## Pseudomonas aeruginosa nfuA (Fe/S biogenesis protein NfuA)

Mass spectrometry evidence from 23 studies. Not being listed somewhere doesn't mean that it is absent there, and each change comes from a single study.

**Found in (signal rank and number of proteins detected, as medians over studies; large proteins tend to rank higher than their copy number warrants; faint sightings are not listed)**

cultured cells: no. 700 of 2600 (18 studies, middle half 530 to 850)
intracellular in epithelial cells (Pseudomonas aeruginosa with Homo sapiens): no. 950 of 4200 (1 study)
cultured cells (Pseudomonas aeruginosa with Pseudomonas phage phiKZ): no. 1200 of 3000 (2 studies, 670 to 1800)
pellicle biofilm: no. 1200 of 1800 (1 study)
cultured cells (Pseudomonas aeruginosa with Pseudomonas phage WCHPA-P1): no. 2200 of 3400 (1 study)

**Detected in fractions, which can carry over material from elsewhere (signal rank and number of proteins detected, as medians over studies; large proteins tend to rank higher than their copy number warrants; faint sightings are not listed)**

cultured cells, soluble fraction: no. 230 of 2200 (1 study)
cultured cells, membranes: no. 530 of 3600 (1 study)

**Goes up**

oxaborole-resistant mutant 11 vs wild type — Pseudomonas aeruginosa cultured in LB medium to early stationary phase — quantified only in Mutant 11 (n=4)
nutrient-replete growth vs 48 h nitrogen starvation — Pseudomonas aeruginosa UCBPP-PA14 cells in MOPS minimal medium — 1.5-fold (n=4)

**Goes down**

10 µM calprotectin vs untreated — Pseudomonas aeruginosa PA14 cells grown in metal-replete chemically defined medium — 1.5-fold (n=5)